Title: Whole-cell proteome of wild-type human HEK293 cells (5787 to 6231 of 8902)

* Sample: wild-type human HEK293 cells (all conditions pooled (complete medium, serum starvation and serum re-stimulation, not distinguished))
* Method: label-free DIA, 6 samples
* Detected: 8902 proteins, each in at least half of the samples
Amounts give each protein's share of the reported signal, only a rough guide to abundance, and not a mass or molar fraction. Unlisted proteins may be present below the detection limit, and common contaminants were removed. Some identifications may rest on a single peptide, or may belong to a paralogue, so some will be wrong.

GDE1 (Glycerophosphodiester phosphodiesterase 1): 14 ppm; STBD1 (Starch-binding domain-containing protein 1): 14 ppm; EPHA3 (Ephrin type-A receptor 3): 14 ppm; FGD4 (FYVE, RhoGEF and PH domain-containing protein 4): 14 ppm; RAB2B (Ras-related protein Rab-2B): 14 ppm; TMEM127 (Transmembrane protein 127): 14 ppm; CHCHD6 (MICOS complex subunit MIC25): 14 ppm; FAM20B (Glycosaminoglycan xylosylkinase): 14 ppm; HSCB (Iron-sulfur cluster co-chaperone protein HscB): 14 ppm; LENG8 (Leukocyte receptor cluster member 8): 14 ppm; ZNF385A (Zinc finger protein 385A): 14 ppm; NATD1 (Protein NATD1): 14 ppm; EML1 (Echinoderm microtubule-associated protein-like 1): 14 ppm; BRIP1 (Fanconi anemia group J protein): 14 ppm; ZNF189 (Zinc finger protein 189): 14 ppm; DNM3 (Dynamin-3): 14 ppm; DUS2 (tRNA-dihydrouridine(20) synthase [NAD(P)+]-like): 14 ppm.
EOGT (EGF domain-specific O-linked N-acetylglucosamine transferase): 14 ppm; FAM241B (Protein FAM241B): 14 ppm; NAA38 (N-alpha-acetyltransferase 38, NatC auxiliary subunit): 14 ppm; MXI1 (Max-interacting protein 1): 14 ppm; SPINDOC (Spindlin interactor and repressor of chromatin-binding protein): 14 ppm; SREK1IP1 (Protein SREK1IP1): 14 ppm; EXT2 (Exostosin-2): 14 ppm; RMI2 (RecQ-mediated genome instability protein 2): 14 ppm; HAUS7 (HAUS augmin-like complex subunit 7): 14 ppm; COQ7 (NADPH-dependent 3-demethoxyubiquinone 3-hydroxylase, mitochondrial): 14 ppm; EFHD1 (EF-hand domain-containing protein D1): 14 ppm; SMG9 (Nonsense-mediated mRNA decay factor SMG9): 14 ppm; TTLL4 (Tubulin monoglutamylase TTLL4): 14 ppm; LGALS3 (Galectin-3): 14 ppm; L3HYPDH (Trans-3-hydroxy-L-proline dehydratase): 14 ppm; ERCC5 (DNA excision repair protein ERCC-5): 14 ppm; KAT5 (Histone acetyltransferase KAT5): 14 ppm.
GPRASP2 (G-protein coupled receptor-associated sorting protein 2): 14 ppm; GEMIN7 (Gem-associated protein 7): 14 ppm; DAPK3 (Death-associated protein kinase 3): 14 ppm; MBOAT7 (Membrane-bound acylglycerophosphatidylinositol O-acyltransferase MBOAT7): 14 ppm; GNPTG (N-acetylglucosamine-1-phosphotransferase subunit gamma): 14 ppm; CHMP4A (Charged multivesicular body protein 4a): 14 ppm; GTF2A1 (Transcription initiation factor IIA subunit 1): 14 ppm; UBTD1 (Ubiquitin domain-containing protein 1): 14 ppm; TMEM135 (Transmembrane protein 135): 14 ppm; SPHK2 (Sphingosine kinase 2): 14 ppm; ATG2B (Autophagy-related protein 2 homolog B): 14 ppm; PPM1L (Protein phosphatase 1L): 14 ppm; GTF2E2 (Transcription initiation factor IIE subunit beta): 14 ppm; CHPF2 (Chondroitin sulfate glucuronyltransferase): 14 ppm; ZNF668 (Zinc finger protein 668): 14 ppm; PGAP6 (Post-GPI attachment to proteins factor 6): 14 ppm; MFSD3 (Major facilitator superfamily domain-containing protein 3): 14 ppm.
HES1 (Transcription factor HES-1): 14 ppm; SKP2 (S-phase kinase-associated protein 2): 14 ppm; IL13RA1 (Interleukin-13 receptor subunit alpha-1): 14 ppm; SURF2 (Surfeit locus protein 2): 14 ppm; ICMT (Protein-S-isoprenylcysteine O-methyltransferase): 14 ppm; TMEM50A (Transmembrane protein 50A): 14 ppm; NFKBIL1 (NF-kappa-B inhibitor-like protein 1): 14 ppm; TAF12 (Transcription initiation factor TFIID subunit 12): 14 ppm; RNF5 (E3 ubiquitin-protein ligase RNF5): 14 ppm; AP1S3 (AP-1 complex subunit sigma-3): 14 ppm; EPC2 (Enhancer of polycomb homolog 2): 14 ppm; SPARC (SPARC): 14 ppm; EMC6 (ER membrane protein complex subunit 6): 14 ppm; WDR54 (WD repeat-containing protein 54): 14 ppm; NRBF2 (Nuclear receptor-binding factor 2): 14 ppm; CHURC1 (Protein Churchill): 14 ppm; SMURF2 (E3 ubiquitin-protein ligase SMURF2): 14 ppm.
EAPP (E2F-associated phosphoprotein): 14 ppm; P2RX4 (P2X purinoceptor 4): 14 ppm; ARHGAP5 (Rho GTPase-activating protein 5): 14 ppm; BRMS1 (Breast cancer metastasis-suppressor 1): 14 ppm; ZSCAN5A (Zinc finger and SCAN domain-containing protein 5A): 14 ppm; ARSK (Arylsulfatase K): 14 ppm; TFAP2C (Transcription factor AP-2 gamma): 14 ppm; TNFRSF12A (Tumor necrosis factor receptor superfamily member 12A): 14 ppm; ODR4 (Protein odr-4 homolog): 14 ppm; MCOLN1 (Mucolipin-1): 14 ppm; RTN2 (Reticulon-2): 14 ppm; CXorf38 (Uncharacterized protein CXorf38): 14 ppm; ESPL1 (Separin): 14 ppm; PFKFB3 (6-phosphofructo-2-kinase/fructose-2,6-bisphosphatase 3): 14 ppm; WRAP73 (WD repeat-containing protein WRAP73): 14 ppm; RANBP10 (Ran-binding protein 10): 14 ppm; FOXO3B (Forkhead box protein O3B): 14 ppm.
ZNHIT3 (Zinc finger HIT domain-containing protein 3): 14 ppm; ATF3 (Cyclic AMP-dependent transcription factor ATF-3): 14 ppm; CERS4 (Ceramide synthase 4): 14 ppm, seen in 5 of 6; SH3KBP1 (SH3 domain-containing kinase-binding protein 1): 14 ppm; UXT (Protein UXT): 14 ppm; TBK1 (Serine/threonine-protein kinase TBK1): 14 ppm; CDKN2AIPNL (CDKN2AIP N-terminal-like protein): 14 ppm; MAN2A1 (Alpha-mannosidase 2): 14 ppm; MPV17L2 (Mpv17-like protein 2): 14 ppm; PDLIM2 (PDZ and LIM domain protein 2): 14 ppm; PCCA (Propionyl-CoA carboxylase alpha chain, mitochondrial): 14 ppm; TCP11L1 (T-complex protein 11-like protein 1): 14 ppm; HAUS4 (HAUS augmin-like complex subunit 4): 14 ppm; EIF4ENIF1 (Eukaryotic translation initiation factor 4E transporter): 14 ppm; CNTROB (Centrobin): 14 ppm; REEP2 (Receptor expression-enhancing protein 2): 14 ppm; UQCC1 (Ubiquinol-cytochrome c reductase complex assembly factor 1): 14 ppm.
CALHM5 (Calcium homeostasis modulator protein 5): 14 ppm; TSPAN9 (Tetraspanin-9): 14 ppm; CASP2 (Caspase-2): 14 ppm; MRPL18 (Large ribosomal subunit protein uL18m): 13 ppm; MBD4 (Methyl-CpG-binding domain protein 4): 13 ppm; ADGRL1 (Adhesion G protein-coupled receptor L1): 13 ppm; BOD1 (Biorientation of chromosomes in cell division protein 1): 13 ppm; RNF138 (E3 ubiquitin-protein ligase RNF138): 13 ppm; CHST14 (Carbohydrate sulfotransferase 14): 13 ppm; PIP4K2B (Phosphatidylinositol 5-phosphate 4-kinase type-2 beta): 13 ppm; NUDT15 (Nucleotide triphosphate diphosphatase NUDT15): 13 ppm; PUS7L (Pseudouridylate synthase PUS7L): 13 ppm; APOOL (MICOS complex subunit MIC27): 13 ppm; SNAP47 (Synaptosomal-associated protein 47): 13 ppm; PPP1R9A (Neurabin-1): 13 ppm; SMIM12 (Small integral membrane protein 12): 13 ppm; LRFN3 (Leucine-rich repeat and fibronectin type-III domain-containing protein 3): 13 ppm.
IFIT5 (Interferon-induced protein with tetratricopeptide repeats 5): 13 ppm; TBC1D7 (TBC1 domain family member 7): 13 ppm; TFPT (TCF3 fusion partner): 13 ppm; DCBLD2 (Discoidin, CUB and LCCL domain-containing protein 2): 13 ppm; TRAPPC6B (Trafficking protein particle complex subunit 6B): 13 ppm; MMP9 (Matrix metalloproteinase-9): 13 ppm; PLIN2 (Perilipin-2): 13 ppm; SLC46A1 (Proton-coupled folate transporter): 13 ppm; CD44 (CD44 antigen): 13 ppm; WDR13 (WD repeat-containing protein 13): 13 ppm; PNMA2 (Paraneoplastic antigen Ma2): 13 ppm; MTMR14 (Phosphatidylinositol-3,5-bisphosphate 3-phosphatase MTMR14): 13 ppm; SCMH1 (Polycomb protein SCMH1): 13 ppm; TTC28 (Tetratricopeptide repeat protein 28): 13 ppm; PRKD2 (Serine/threonine-protein kinase D2): 13 ppm; ABRAXAS1 (BRCA1-A complex subunit Abraxas 1): 13 ppm; DHTKD1 (2-oxoadipate dehydrogenase complex component E1): 13 ppm.
AP4E1 (AP-4 complex subunit epsilon-1): 13 ppm; ZNF787 (Zinc finger protein 787): 13 ppm; TTC33 (Tetratricopeptide repeat protein 33): 13 ppm; POP5 (Ribonuclease P/MRP protein subunit POP5): 13 ppm; TMEM141 (Transmembrane protein 141): 13 ppm; PRKCZ (Protein kinase C zeta type): 13 ppm; AKT3 (RAC-gamma serine/threonine-protein kinase): 13 ppm; BLZF1 (Golgin-45): 13 ppm; DNAJB4 (DnaJ homolog subfamily B member 4): 13 ppm; KRAS (GTPase KRas): 13 ppm; MTMR9 (Myotubularin-related protein 9): 13 ppm; CCNC (Cyclin-C): 13 ppm; GEMIN6 (Gem-associated protein 6): 13 ppm; MTMR3 (Phosphatidylinositol-3,5-bisphosphate 3-phosphatase MTMR3): 13 ppm; PACS1 (Phosphofurin acidic cluster sorting protein 1): 13 ppm; FAM89A (Protein FAM89A): 13 ppm; PPCDC (Phosphopantothenoylcysteine decarboxylase): 13 ppm.
PLCB3 (1-phosphatidylinositol 4,5-bisphosphate phosphodiesterase beta-3): 13 ppm; PLPP6 (Polyisoprenoid diphosphate/phosphate phosphohydrolase PLPP6): 13 ppm; C18orf21 (UPF0711 protein C18orf21): 13 ppm; CCDC138 (Coiled-coil domain-containing protein 138): 13 ppm; ZMAT5 (Zinc finger matrin-type protein 5): 13 ppm; DENND6A (Protein DENND6A): 13 ppm; RFLNB (Refilin-B): 13 ppm; NAGPA (N-acetylglucosamine-1-phosphodiester alpha-N-acetylglucosaminidase): 13 ppm; SIKE1 (Suppressor of IKBKE 1): 13 ppm; CHEK2 (Serine/threonine-protein kinase Chk2): 13 ppm; VPS13B (Intermembrane lipid transfer protein VPS13B): 13 ppm; GTPBP6 (Putative GTP-binding protein 6): 13 ppm; MSRA (Mitochondrial peptide methionine sulfoxide reductase): 13 ppm; TBX3 (T-box transcription factor TBX3): 13 ppm; PMM1 (Phosphomannomutase 1): 13 ppm; WDR83 (WD repeat domain-containing protein 83): 13 ppm; AAR2 (Protein AAR2 homolog): 13 ppm.
FDX2 (Ferredoxin-2, mitochondrial): 13 ppm; AVEN (Cell death regulator Aven): 13 ppm; ALKBH1 (Nucleic acid dioxygenase ALKBH1): 13 ppm; FUT11 (GDP-fucose protein O-fucosyltransferase 4): 13 ppm; RIPK2 (Receptor-interacting serine/threonine-protein kinase 2): 13 ppm; ZNF330 (Zinc finger protein 330): 13 ppm; BTBD10 (BTB/POZ domain-containing protein 10): 13 ppm; VARS2 (Valine--tRNA ligase, mitochondrial): 13 ppm; TBPL1 (TATA box-binding protein-like 1): 13 ppm; ANKRD52 (Serine/threonine-protein phosphatase 6 regulatory ankyrin repeat subunit C): 13 ppm; BACH1 (Transcription regulator protein BACH1): 13 ppm; CLCN5 (H(+)/Cl(-) exchange transporter 5): 13 ppm; SNX19 (Sorting nexin-19): 13 ppm; COL4A1 (Collagen alpha-1(IV) chain): 13 ppm; RASA2 (Ras GTPase-activating protein 2): 13 ppm; USP1 (Ubiquitin carboxyl-terminal hydrolase 1): 13 ppm; R3HDM1 (R3H domain-containing protein 1): 13 ppm.
WDR24 (GATOR2 complex protein WDR24): 13 ppm; BACE1 (Beta-secretase 1): 13 ppm; PYROXD1 (Pyridine nucleotide-disulfide oxidoreductase domain-containing protein 1): 13 ppm; ISCA1 (Iron-sulfur cluster assembly 1 homolog, mitochondrial): 13 ppm; TMEM177 (Transmembrane protein 177): 13 ppm; GATA4 (Transcription factor GATA-4): 13 ppm; TRAF6 (TNF receptor-associated factor 6): 13 ppm; HS6ST2 (Heparan-sulfate 6-O-sulfotransferase 2): 13 ppm; SGPL1 (Sphingosine-1-phosphate lyase 1): 13 ppm; KIF3B (Kinesin-like protein KIF3B): 13 ppm; SALL2 (Sal-like protein 2): 13 ppm; TMOD2 (Tropomodulin-2): 13 ppm; CES3 (Carboxylesterase 3): 13 ppm; NDRG4 (Protein NDRG4): 13 ppm; FAM118B (Protein FAM118B): 13 ppm; THEM4 (Acyl-coenzyme A thioesterase THEM4): 13 ppm; DDHD2 (Triacylglycerol hydrolase DDHD2): 13 ppm.
ALKBH3 (Alpha-ketoglutarate-dependent dioxygenase alkB homolog 3): 13 ppm; CEP85 (Centrosomal protein of 85 kDa): 13 ppm; KBTBD6 (Kelch repeat and BTB domain-containing protein 6): 13 ppm; STX18 (Syntaxin-18): 13 ppm; METTL25 (Probable methyltransferase-like protein 25): 13 ppm; TSR3 (18S rRNA aminocarboxypropyltransferase): 13 ppm; SNF8 (Vacuolar-sorting protein SNF8): 13 ppm; PIEZO1 (Piezo-type mechanosensitive ion channel component 1): 13 ppm; TTC38 (Tetratricopeptide repeat protein 38): 13 ppm; DDR1 (Epithelial discoidin domain-containing receptor 1): 13 ppm; TTC39C (Tetratricopeptide repeat protein 39C): 13 ppm; IPO11 (Importin-11): 13 ppm; LRIG2 (Leucine-rich repeats and immunoglobulin-like domains protein 2): 13 ppm; SUFU (Suppressor of fused homolog): 13 ppm; TDRD7 (Tudor domain-containing protein 7): 13 ppm; CRYZL1 (Quinone oxidoreductase-like protein 1): 13 ppm; PNMA6A (Paraneoplastic antigen-like protein 6A): 13 ppm.
MORC4 (MORC family CW-type zinc finger protein 4): 13 ppm; SDSL (Serine dehydratase-like): 13 ppm; BMPR1B (Bone morphogenetic protein receptor type-1B): 13 ppm; SKA3 (Spindle and kinetochore-associated protein 3): 13 ppm; DTNBP1 (Dysbindin): 13 ppm; TMEM147 (BOS complex subunit TMEM147): 13 ppm; LIMK2 (LIM domain kinase 2): 13 ppm; MOSPD1 (Motile sperm domain-containing protein 1): 13 ppm; WASF1 (Actin-binding protein WASF1): 13 ppm; SP2 (Transcription factor Sp2): 13 ppm; BACE2 (Beta-secretase 2): 13 ppm; LIMCH1 (LIM and calponin homology domains-containing protein 1): 13 ppm; CAMSAP1 (Calmodulin-regulated spectrin-associated protein 1): 13 ppm; PDPK1 (3-phosphoinositide-dependent protein kinase 1): 13 ppm; TNFAIP8L1 (Tumor necrosis factor alpha-induced protein 8-like protein 1): 13 ppm; CCN1 (CCN family member 1): 13 ppm; PDF (Peptide deformylase, mitochondrial): 13 ppm.
TADA3 (Transcriptional adapter 3): 13 ppm; DPYSL4 (Dihydropyrimidinase-related protein 4): 13 ppm; FGFR2 (Fibroblast growth factor receptor 2): 13 ppm; HLA-DOA (HLA class II histocompatibility antigen, DO alpha chain): 13 ppm; FNDC3B (Fibronectin type III domain-containing protein 3B): 13 ppm; COL3A1 (Collagen alpha-1(III) chain): 13 ppm; AKTIP (AKT-interacting protein): 13 ppm; ARK2N (Protein ARK2N): 13 ppm; FAM83B (Protein FAM83B): 13 ppm; CCP110 (Centriolar coiled-coil protein of 110 kDa): 13 ppm; RTN1 (Reticulon-1): 13 ppm; KMT2A (Histone-lysine N-methyltransferase 2A): 13 ppm; ATG2A (Autophagy-related protein 2 homolog A): 13 ppm; CASP10 (Caspase-10): 13 ppm; SDHAF3 (Succinate dehydrogenase assembly factor 3, mitochondrial): 13 ppm; PCYT2 (Ethanolamine-phosphate cytidylyltransferase): 13 ppm; ZHX1 (Zinc fingers and homeoboxes protein 1): 13 ppm.
METTL5 (rRNA N(6)-adenosine-methyltransferase METTL5): 13 ppm; B4GALT3 (Beta-1,4-galactosyltransferase 3): 13 ppm; UBE2J2 (Ubiquitin-conjugating enzyme E2 J2): 13 ppm; TAPBP (Tapasin): 13 ppm; CTCFL (Transcriptional repressor CTCFL): 13 ppm; ATP2B3 (Plasma membrane calcium-transporting ATPase 3): 13 ppm; PIGU (GPI-anchor transamidase component PIGU): 13 ppm; SIRT3 (NAD-dependent protein deacetylase sirtuin-3, mitochondrial): 13 ppm; ELP5 (Elongator complex protein 5): 13 ppm; DNAJC5 (DnaJ homolog subfamily C member 5): 13 ppm; CSPG4 (Chondroitin sulfate proteoglycan 4): 13 ppm; ARL6IP6 (ADP-ribosylation factor-like protein 6-interacting protein 6): 13 ppm; BRI3BP (BRI3-binding protein): 13 ppm; SHC1 (SHC-transforming protein 1): 13 ppm; MBOAT2 (Membrane-bound glycerophospholipid O-acyltransferase 2): 13 ppm; CLU (Clusterin): 12 ppm; RCAN1 (Calcipressin-1): 12 ppm.
BAHD1 (Bromo adjacent homology domain-containing 1 protein): 12 ppm; MCOLN3 (Mucolipin-3): 12 ppm; SCLT1 (Sodium channel and clathrin linker 1): 12 ppm; NHSL3 (NHS-like protein 3): 12 ppm; VPS37B (Vacuolar protein sorting-associated protein 37B): 12 ppm; MED22 (Mediator of RNA polymerase II transcription subunit 22): 12 ppm; FLVCR1 (Choline/ethanolamine transporter FLVCR1): 12 ppm; TMED3 (Transmembrane emp24 domain-containing protein 3): 12 ppm; SMPDL3A (Cyclic GMP-AMP phosphodiesterase SMPDL3A): 12 ppm; RAD54L2 (Helicase ARIP4): 12 ppm; KIF16B (Kinesin-like protein KIF16B): 12 ppm; TM2D3 (TM2 domain-containing protein 3): 12 ppm; COG2 (Conserved oligomeric Golgi complex subunit 2): 12 ppm; RELCH (RAB11-binding protein RELCH): 12 ppm; ABHD14B (Putative protein-lysine deacylase ABHD14B): 12 ppm; DEAF1 (Deformed epidermal autoregulatory factor 1 homolog): 12 ppm; WDR45 (WD repeat domain phosphoinositide-interacting protein 4): 12 ppm.
COG8 (Conserved oligomeric Golgi complex subunit 8): 12 ppm; OSBPL2 (Oxysterol-binding protein-related protein 2): 12 ppm; ATP11B (Phospholipid-transporting ATPase IF): 12 ppm; VANGL2 (Vang-like protein 2): 12 ppm; ELMO2 (Engulfment and cell motility protein 2): 12 ppm; TANGO6 (Transport and Golgi organization protein 6 homolog): 12 ppm; PHKB (Phosphorylase b kinase regulatory subunit beta): 12 ppm; MAN2A2 (Alpha-mannosidase 2x): 12 ppm; TVP23B (Golgi apparatus membrane protein TVP23 homolog B): 12 ppm; ZNF512 (Zinc finger protein 512): 12 ppm; HOXA13 (Homeobox protein Hox-A13): 12 ppm; UNK (RING finger protein unkempt homolog): 12 ppm; OTULINL (Inactive ubiquitin thioesterase OTULINL): 12 ppm; NDE1 (Nuclear distribution protein nudE homolog 1): 12 ppm; ATP6V0C (V-type proton ATPase 16 kDa proteolipid subunit c): 12 ppm, seen in 5 of 6; CGNL1 (Cingulin-like protein 1): 12 ppm; NCS1 (Neuronal calcium sensor 1): 12 ppm.
RUFY2 (RUN and FYVE domain-containing protein 2): 12 ppm; EP300 (Histone acetyltransferase p300): 12 ppm; WDR47 (WD repeat-containing protein 47): 12 ppm; ZNF146 (Zinc finger protein OZF): 12 ppm; ITPK1 (Inositol-tetrakisphosphate 1-kinase): 12 ppm; ARMC9 (LisH domain-containing protein ARMC9): 12 ppm; NUF2 (Kinetochore protein Nuf2): 12 ppm; LONRF2 (LON peptidase N-terminal domain and RING finger protein 2): 12 ppm; TP53I11 (Tumor protein p53-inducible protein 11): 12 ppm; CACNA2D2 (Voltage-dependent calcium channel subunit alpha-2/delta-2): 12 ppm; TUBAL3 (Tubulin alpha chain-like 3): 12 ppm; TYSND1 (Peroxisomal leader peptide-processing protease): 12 ppm; UBAC1 (Ubiquitin-associated domain-containing protein 1): 12 ppm; UBTD2 (Ubiquitin domain-containing protein 2): 12 ppm; DTD1 (D-aminoacyl-tRNA deacylase 1): 12 ppm; PDE4DIP (Myomegalin): 12 ppm; NDFIP2 (NEDD4 family-interacting protein 2): 12 ppm.
SPP2 (Secreted phosphoprotein 24): 12 ppm; AGTPBP1 (Cytosolic carboxypeptidase 1): 12 ppm; ASB3 (Ankyrin repeat and SOCS box protein 3): 12 ppm; GORASP1 (Golgi reassembly-stacking protein 1): 12 ppm; PPTC7 (Protein phosphatase PTC7 homolog): 12 ppm; PRKAB1 (5'-AMP-activated protein kinase subunit beta-1): 12 ppm; SPINT1 (Kunitz-type protease inhibitor 1): 12 ppm; LMBRD2 (G-protein coupled receptor-associated protein LMBRD2): 12 ppm; UGT8 (2-hydroxyacylsphingosine 1-beta-galactosyltransferase): 12 ppm; ZRSR2 (U2 small nuclear ribonucleoprotein auxiliary factor 35 kDa subunit-related protein 2): 12 ppm; CCNH (Cyclin-H): 12 ppm; GLCE (D-glucuronyl C5-epimerase): 12 ppm; NFATC2 (Nuclear factor of activated T-cells, cytoplasmic 2): 12 ppm, seen in 5 of 6; CHTF8 (Chromosome transmission fidelity protein 8 homolog): 12 ppm; B4GALT4 (Beta-1,4-galactosyltransferase 4): 12 ppm; FAT4 (Protocadherin Fat 4): 12 ppm; ATAT1 (Alpha-tubulin N-acetyltransferase 1): 12 ppm.
TRAPPC9 (Trafficking protein particle complex subunit 9): 12 ppm; APH1A (Gamma-secretase subunit APH-1A): 12 ppm; CYP20A1 (Cytochrome P450 20A1): 12 ppm; E2F3 (Transcription factor E2F3): 12 ppm; IP6K1 (Inositol hexakisphosphate kinase 1): 12 ppm; PTTG1 (Securin): 12 ppm; COMTD1 (Catechol O-methyltransferase domain-containing protein 1): 12 ppm; ULK1 (Serine/threonine-protein kinase ULK1): 12 ppm; ATP9A (Probable phospholipid-transporting ATPase IIA): 12 ppm; ANK1 (Ankyrin-1): 12 ppm; NGLY1 (Peptide-N(4)-(N-acetyl-beta-glucosaminyl)asparagine amidase): 12 ppm; CERS5 (Ceramide synthase 5): 12 ppm; PPM1A (Protein phosphatase 1A): 12 ppm; INTS15 (Integrator complex subunit 15): 12 ppm; METTL2A (tRNA N(3)-cytidine methyltransferase METTL2A): 12 ppm; NET1 (Neuroepithelial cell-transforming gene 1 protein): 12 ppm; THBS4 (Thrombospondin-4): 12 ppm.
SPAG7 (Sperm-associated antigen 7): 12 ppm; MTNAP1 (Mitochondrial nucleoid-associated protein 1): 12 ppm; RAB38 (Ras-related protein Rab-38): 12 ppm; CENPN (Centromere protein N): 12 ppm; RABGAP1L (Rab GTPase-activating protein 1-like): 12 ppm; TNFRSF1A (Tumor necrosis factor receptor superfamily member 1A): 12 ppm; SBNO1 (Protein strawberry notch homolog 1): 12 ppm; WWOX (WW domain-containing oxidoreductase): 12 ppm; TRIM3 (Tripartite motif-containing protein 3): 12 ppm; MRTFA (Myocardin-related transcription factor A): 12 ppm; NKAPD1 (Uncharacterized protein NKAPD1): 12 ppm; KLHL41 (Kelch-like protein 41): 12 ppm; CEP44 (Centrosomal protein of 44 kDa): 12 ppm; NSMCE1 (Non-structural maintenance of chromosomes element 1 homolog): 12 ppm; SYDE1 (Rho GTPase-activating protein SYDE1): 12 ppm; LMTK2 (Serine/threonine-protein kinase LMTK2): 12 ppm; MED9 (Mediator of RNA polymerase II transcription subunit 9): 12 ppm.
FAM168A (Protein FAM168A): 12 ppm; TMEM132A (Transmembrane protein 132A): 12 ppm; NUDT1 (Oxidized purine nucleoside triphosphate hydrolase): 12 ppm; TBC1D8B (TBC1 domain family member 8B): 12 ppm; SELENON (Selenoprotein N): 12 ppm; ZFAND6 (AN1-type zinc finger protein 6): 12 ppm; ALAD (Delta-aminolevulinic acid dehydratase): 12 ppm; SRR (Serine racemase): 12 ppm; PIAS4 (E3 SUMO-protein ligase PIAS4): 12 ppm; ATF6B (Cyclic AMP-dependent transcription factor ATF-6 beta): 12 ppm; BTD (Biotinidase): 12 ppm; HABP4 (Intracellular hyaluronan-binding protein 4): 12 ppm; DENND4C (DENN domain-containing protein 4C): 12 ppm; KAT2A (Histone acetyltransferase KAT2A): 12 ppm; REL (Proto-oncogene c-Rel): 12 ppm; RSRC2 (Arginine/serine-rich coiled-coil protein 2): 12 ppm; C15orf40 (UPF0235 protein C15orf40): 12 ppm.
GMNN (Geminin): 12 ppm; SDK2 (Protein sidekick-2): 12 ppm; PXN (Paxillin): 12 ppm; MEX3A (RNA-binding protein MEX3A): 12 ppm; HLA-DPB1 (HLA class II histocompatibility antigen, DP beta 1 chain): 12 ppm; SHB (SH2 domain-containing adapter protein B): 12 ppm; ACSF2 (Medium-chain acyl-CoA ligase ACSF2, mitochondrial): 12 ppm; THAP12 (52 kDa repressor of the inhibitor of the protein kinase): 12 ppm; CLSTN1 (Calsyntenin-1): 12 ppm; LMCD1 (LIM and cysteine-rich domains protein 1): 12 ppm; TMEM245 (Transmembrane protein 245): 12 ppm; RNF213 (E3 ubiquitin-protein ligase RNF213): 12 ppm; OTUD5 (OTU domain-containing protein 5): 12 ppm; CHPT1 (Cholinephosphotransferase 1): 12 ppm; MYLK (Myosin light chain kinase, smooth muscle): 12 ppm; FEZ2 (Fasciculation and elongation protein zeta-2): 12 ppm; SH2B1 (SH2B adapter protein 1): 12 ppm.
ARHGAP21 (Rho GTPase-activating protein 21): 12 ppm; CNOT8 (CCR4-NOT transcription complex subunit 8): 12 ppm; GNG7 (Guanine nucleotide-binding protein G(I)/G(S)/G(O) subunit gamma-7): 12 ppm; HUS1 (Checkpoint protein HUS1): 12 ppm; USP34 (Ubiquitin carboxyl-terminal hydrolase 34): 12 ppm; CRYBG3 (Very large A-kinase anchor protein): 12 ppm; RUSC1 (AP-4 complex accessory subunit RUSC1): 12 ppm; AP3M2 (AP-3 complex subunit mu-2): 12 ppm; SLC35A2 (UDP-galactose translocator): 12 ppm; OPTN (Optineurin): 12 ppm; USE1 (Vesicle transport protein USE1): 12 ppm; BICRA (BRD4-interacting chromatin-remodeling complex-associated protein): 12 ppm; FAM83G (Protein FAM83G): 12 ppm; TRAPPC2L (Trafficking protein particle complex subunit 2-like protein): 12 ppm; LRRC8D (Volume-regulated anion channel subunit LRRC8D): 12 ppm; HOMER2 (Homer protein homolog 2): 12 ppm; PAPOLG (Poly(A) polymerase gamma): 12 ppm.
YBEY (Endoribonuclease YbeY): 12 ppm; MRPS18C (Small ribosomal subunit protein bS18m): 12 ppm; OSBPL1A (Oxysterol-binding protein-related protein 1): 12 ppm; AGBL5 (Cytosolic carboxypeptidase-like protein 5): 12 ppm; ATRIP (ATR-interacting protein): 12 ppm; ERCC4 (DNA repair endonuclease XPF): 12 ppm; ADAMTS3 (A disintegrin and metalloproteinase with thrombospondin motifs 3): 12 ppm; NCBP2AS2 (Protein NCBP2AS2): 12 ppm; IKBKG (NF-kappa-B essential modulator): 12 ppm; HTRA1 (Serine protease HTRA1): 12 ppm; CLASRP (CLK4-associating serine/arginine rich protein): 12 ppm; VCAN (Versican core protein): 12 ppm; STK38L (Serine/threonine-protein kinase 38-like): 12 ppm; MTBP (Mdm2-binding protein): 12 ppm; SLC1A4 (Neutral amino acid transporter A): 12 ppm; SLC35F2 (Solute carrier family 35 member F2): 12 ppm; SMCR8 (Guanine nucleotide exchange protein SMCR8): 12 ppm.
NAB1 (NGFI-A-binding protein 1): 12 ppm; CENPL (Centromere protein L): 12 ppm; TRUB2 (Pseudouridylate synthase TRUB2, mitochondrial): 12 ppm.